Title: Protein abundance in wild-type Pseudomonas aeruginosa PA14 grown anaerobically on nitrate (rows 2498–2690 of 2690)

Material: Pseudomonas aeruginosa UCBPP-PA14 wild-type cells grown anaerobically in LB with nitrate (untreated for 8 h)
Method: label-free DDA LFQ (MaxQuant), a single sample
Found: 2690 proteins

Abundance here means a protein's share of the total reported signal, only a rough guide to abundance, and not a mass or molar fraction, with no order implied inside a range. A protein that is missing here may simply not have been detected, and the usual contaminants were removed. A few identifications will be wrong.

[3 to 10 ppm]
act (Putative transcriptional activator); ada (Methylated-DNA--[protein]-cysteine S-methyltransferase); alkA (DNA-3-methyladenine glycosidase II); argP (HTH-type transcriptional regulator ArgP); cc4 (Cytochrome c4); cioA (CioA, cyanide insensitive terminal oxidase); copR (Putative two-component response regulator); fdxA (Ferredoxin); flgK (Flagellar hook-associated protein 1); gabP (Gamma-aminobutyrate permease); glsA (Glutaminase); gluQ (Glutamyl-Q tRNA(Asp) synthetase); glxR (Putative oxidoreductase); gpmA (Putative phosphoglycerate mutase); hyi (Putative hydroxypyruvate isomerase); ispA (Geranyltranstransferase); kdpD (Histidine kinase); kefB (Glutathione-regulated potassium-efflux system protein KefB); lpxH (UDP-2,3-diacylglucosamine hydrolase); lpxK (Tetraacyldisaccharide 4'-kinase); mesJ (tRNA(Ile)-lysidine synthase); mltG (Endolytic murein transglycosylase); motA (Chemotaxis protein MotA); mtgA (Biosynthetic peptidoglycan transglycosylase); orfJ (Putative glycosyl transferase); PA14_00060 (Putative acyltransferase); PA14_00410 (Putative dioxygenase).
PA14_02030 (Putative transcriptional regulator, AraC family); PA14_03480 (Putative transcriptional regulator, GntR family); PA14_04430 (NRDE family protein); PA14_06210 (Putative transcriptional regulator); PA14_07450 (Fido domain-containing protein); PA14_08420 (Putative HIT family protein); PA14_11740 (PBPb domain-containing protein); PA14_12540 (Pseudouridine synthase); PA14_12750 (NYN domain-containing protein); PA14_13610 (Putative permease component of an ABC-type transpo); PA14_18210 (Putative deoxyribonuclease, TatD family); PA14_18640 (Putative oxidoreductase, molybdopterin-binding); PA14_19940 (Secreted protein); PA14_20670 (Putative glutamine synthetase); PA14_21120 (Secreted protein); PA14_21180 (Putative 3-hydroxyisobutyrate dehydrogenase); PA14_21210 (Phosphoethanolamine transferase EptA); PA14_21970 (Probable transcriptional regulator); PA14_22960 (Histidine kinase); PA14_23590 (Putative transcriptional regulator); PA14_24380 (DUF7939 domain-containing protein); PA14_24400 (Putative von Willebrand factor type A domain); PA14_24420 (DUF58 domain-containing protein); PA14_25100 (DUF1653 domain-containing protein); PA14_25590 (Putative hydrolase); PA14_26550 (Putative lipoprotein); PA14_28530 (Putative membrane protein).
PA14_28895 (Protein kinase domain-containing protein); PA14_29830 (Putative methyltransferase); PA14_30440 (Putative enzyme); PA14_31040 (Putative cation efflux system protein); PA14_31720 (Putative lysophospholipas); PA14_32940 (Transcriptional regulatory protein TyrR); PA14_34450 (Putative transcriptional regulator, AraC family); PA14_34490 (Putative acyl-CoA dehydrogenase); PA14_35720 (RHH_1 domain-containing protein); PA14_35780 (Ferritin-like domain-containing protein); PA14_36250 (DUF1911 domain-containing protein); PA14_36660 (Putative Zn-dependent alcohol dehydrogenase); PA14_37210 (Putative hydro-lyase PA14_37210); PA14_41270 (Histidine kinase); PA14_41450 (DUF1289 domain-containing protein); PA14_42090 (Putative acyl-CoA thiolase); PA14_42770 (Putative hydrolase); PA14_43740 (Putative 5-oxo-L-prolinase); PA14_43760 (PBPb domain-containing protein); PA14_45190 (Putative glycerol kinase); PA14_46300 (Putative O-methyltransferase); PA14_47340 (Putative Histidine triad (HIT) family protein); PA14_48190 (Putative transcriptional regulator); PA14_48770 (Putative transcriptional regulator); PA14_48970 (Helix destabilizing protein of bacteriophage Pf1); PA14_49400 (Uncharacterized protein); PA14_49740 (Uncharacterized protein).
PA14_49790 (Probable transcriptional regulator); PA14_49920 (Uncharacterized protein); PA14_50330 (Methyltranfer_dom domain-containing protein); PA14_51060 (Transcription elongation factor GreAB); PA14_51960 (UPF0761 membrane protein PA14_51960); PA14_53270 (MAPEG family protein); PA14_54970 (Possible ABC transporter protein); PA14_55750 (Putative chemotaxis transducer); PA14_56620 (Putative transcriptional regulator); PA14_58230 (DUF2135 domain-containing protein); PA14_59130 (TIGR03761 family integrating conjugative element protein); PA14_60770 (Putative outer membrane protein); PA14_65010 (Cytokinin riboside 5-monophosphate phosphoribohydrolase); PA14_65090 (GGDEF domain-containing protein); PA14_67120 (Putative pyrophosphatase); PA14_67260 (Probable histidine/phenylalanine ammonia-lyase); PA14_67700 (Uncharacterized protein); PA14_68080 (Putative amino acid ABC transporter, permease protein); PA14_68280 (Probable dicarboxylate transporter); PA14_68420 (Putative transcriptional regulator, LysR family); PA14_68620 (acidPPc domain-containing protein); PA14_72010 (Putative glycosyltransferase); PA14_72770 (DUF3301 domain-containing protein); pqqB (Coenzyme PQQ synthesis protein B); proV (Putative ATP-binding component of ABC transporter); prpR (Probable propionate catabolism operon regulator); pscL (Type III export protein PscL).
ptxS (Transcriptional regulator PtxS); rnfG (Ion-translocating oxidoreductase complex subunit G); rodA (Peptidoglycan glycosyltransferase MrdB); sbcD (Nuclease SbcCD subunit D); spuH (Polyamine transport protein PotI); sstT (Serine/threonine transporter SstT); styD (Putative aldehyde dehydrogenase); thiL (Thiamine-monophosphate kinase); wspB (CheW-like domain-containing protein); xerC (Tyrosine recombinase XerC); xseB (Exodeoxyribonuclease 7 small subunit); yedE (Putative transport permease protein); yfjD (Putative hemolysin containing a CBS domain); yhiN (Putative periplasmic protein).

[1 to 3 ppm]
anr (Transcriptional regulator Anr); cas1 (CRISPR-associated endonuclease Cas1); guaD (Guanine deaminase); ilvG (Putative phosphonopyruvate decarboxylase); kdgA (2-dehydro-3-deoxy-phosphogluconate aldolase); mdcD (Malonate decarboxylase beta subunit); miaA (tRNA dimethylallyltransferase); msrB (Peptide methionine sulfoxide reductase MsrB); mtlZ (Fructokinase); mucA (Anti-sigma factor MucA); np20 (Transcriptional regulator np20); opdH (Probable porin); PA14_02870 (Putative transcriptional regulator); PA14_05120 (YggU family protein); PA14_07140 (Uncharacterized protein); PA14_07500 (cyclic-guanylate-specific phosphodiesterase).
PA14_09690 (Putative two-component response regulator); PA14_10780 (Ribosomal protein S3AE); PA14_11350 (Methyltransferase); PA14_11490 (TIGR02281 family clan AA aspartic protease); PA14_11700 (Zinc-dependent peptidase); PA14_12770 (TIGR03862 family flavoprotein); PA14_12780 (Probable two-component response regulator); PA14_14000 (Transcriptional regulator); PA14_14250 (SRPBCC family protein); PA14_15210 (Putative transcriptional regulator, LysR family); PA14_17720 (Putative transcriptional regulator, LuxR family); PA14_17730 (Putative carbon-nitrogen hydrolase family protein); PA14_19430 (Putative acyl-CoA thiolase); PA14_21480 (DUF3304 domain-containing protein); PA14_21560 (zf-HC2 domain-containing protein); PA14_24240 (Rhomboid family intramembrane serine protease).
PA14_27280 (Putative transcriptional regulator, LysR family); PA14_27530 (Putative transcriptional regulator, MarR family); PA14_27900 (Putative transcriptional regulator); PA14_29690 (Patatin-like phospholipase family protein); PA14_31440 (DUF4946 domain-containing protein); PA14_35250 (Putative transcriptional regulator, LysR family); PA14_36010 (Transcriptional regulator); PA14_36500 (Putative cellulase); PA14_38610 (Putative short-chain fatty acid transporter); PA14_40780 (DUF934 domain-containing protein); PA14_43150 (Transmembrane protein); PA14_43180 (Putative short-chain dehydrogenase); PA14_43790 (Putative aldehyde dehydrogenase); PA14_44390 (Putative cytochrome c oxidase subunit); PA14_45090 (N-methyl-d-aspartate receptor nmdar2c subunit); PA14_46310 (Putative ester cyclase).
PA14_53530 (Metal-dependent hydrolase); PA14_54090 (Possible ATPase); PA14_56210 (Tetratricopeptide repeat protein); PA14_56360 (RHH_4 domain-containing protein); PA14_56800 (RING-type E3 ubiquitin transferase); PA14_59550 (Uncharacterized protein); PA14_61620 (Putative transcriptional regulator, MerR family); PA14_64910 (Putative transcriptional regulator, LysR family); PA14_68390 (Putative hydrolase); PA14_72650 (Putative transcriptional regulator); PA14_72760 (Putative beta-lactamase); ttcA (tRNA-cytidine(32) 2-sulfurtransferase); xerD (Tyrosine recombinase XerD); ybiT (Putative ATP-binding component of ABC transporter); yjbN (tRNA-dihydrouridine(20/20a) synthase).

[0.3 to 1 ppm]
cobQ (Cobyric acid synthase); colS (Histidine kinase); PA14_11290 (Putative permease); PA14_24410 (DUF4381 domain-containing protein); PA14_28420 (Putative transcriptional regulator, LysR family); PA14_53390 (DegV domain-containing protein); sufE (Putative Fe-S center assembly protein); ubiK (Ubiquinone biosynthesis accessory factor UbiK).